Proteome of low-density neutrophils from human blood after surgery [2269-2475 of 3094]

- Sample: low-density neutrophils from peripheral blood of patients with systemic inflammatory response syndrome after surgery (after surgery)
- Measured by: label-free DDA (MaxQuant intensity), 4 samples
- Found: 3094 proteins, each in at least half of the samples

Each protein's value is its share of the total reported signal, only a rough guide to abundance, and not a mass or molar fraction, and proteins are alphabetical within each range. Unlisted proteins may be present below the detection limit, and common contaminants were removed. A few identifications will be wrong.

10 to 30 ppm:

- ABCE1
- ARHGEF7
- ATP5PF
- CCDC186
- CD300A
- CD300LF
- DERPC
- ETFDH
- EVI2B
- EXOC4
- GUK1
- GZMH
- HERC4
- HMGA1
- ISOC1
- LILRA2
- MAP3K2/MAP3K3
- MOB3A
- NDUFA11
- NUDCD2
- PACS1
- PDLIM7
- PEX11B
- PGRMC1
- PIP4K2C
- RAB43
- RBM4/RBM4B
- RMDN1
- SAMD9
- SHC1
- SIN3A
- SNW1
- SPART
- SRRM2
- TFRC
- TRAM1
- TSG101
- UGCG

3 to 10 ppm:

- ABCD3
- ACOT8
- ACTBL2
- ACTR10
- AKAP13
- ALG2
- ANO6
- ARF6
- ARHGAP17
- ARHGEF18
- ARID3A
- ATG5
- ATOX1
- ATP11A
- BLM
- BORCS5
- BPNT1
- CASP4
- CDK2/CDK3
- CDS2
- CETN2
- CISD2
- CLC
- CLIP1
- CLPTM1L
- COMMD6
- COPS8
- COQ5
- CPSF2
- CPSF3
- CTNNBL1
- CUL4A
- CYB5R4
- DAGLB
- DAPK2
- DCTN4
- DHFR
- DIS3
- DNPEP
- DPM1
- DUSP3
- EHBP1L1
- EIF4E2
- EIF5B
- ENTPD7
- EP300
- EXOC6
- EXOSC4
- FCGR3B
- FGL2
- FHIP2A
- FLI1
- GALM
- GNG7
- GNPAT
- GOLGA7
- GTF2A1
- HIBADH
- HIDE1
- HIKESHI
- HMGCL
- HSPA14
- IAH1
- IDI1
- IK
- ILVBL
- KPNA3
- LACTB2
- LAMTOR4
- LCMT1
- LIG1
- LMNA
- LRRC57
- LRRK2
- LYST
- MBD3
- MIER1
- MME
- MPG
- MRPL49
- MTOR
- MVD
- NAPG
- NCAPG2
- NDE1/NDEL1
- NDUFAB1
- NDUFB8
- NELFB
- NHLRC3
- NIPBL
- NRAS
- NUP160
- NUP98
- OAS3
- PAF1
- PDE12
- PHF6
- PIK3CG
- PIK3R4
- PITHD1
- PKHD1
- PLRG1
- PLS1
- PPME1
- PPP1R9B
- PREB
- PRPF3
- PRRC1
- PRRC2C
- PSD4
- PURA
- RAB9A
- RBBP5
- RBM26
- RGS18
- RHEB
- RHOT1
- RNF40
- RNGTT
- RPRD2
- RRP8
- SCARB2
- SCYL2
- SEC16A
- SEC23IP
- SELL
- SEPTIN11
- SF3B5
- SGK3
- SLC4A2
- SLCO4C1
- SMAP
- SNTB1
- SNX17
- SPC24
- SPNS1
- SPTLC1
- STK39
- STX3
- TAX1BP1
- TBCE
- TBL2
- TGFBRAP1
- THOP1
- THUMPD2
- TIMM44
- TMCO1
- TMEM192
- TNFRSF1A
- TOMM34
- TPM1
- TRAPPC2L
- TRAPPC6B
- TRRAP
- UAP1
- UFM1
- UQCR10
- VIPAS39
- VPS36
- VPS51
- VPS52
- VPS8
- WDR11
- WDR44
- XAB2
- XIRP2
- XPO5
- YKT6
- ZC3H15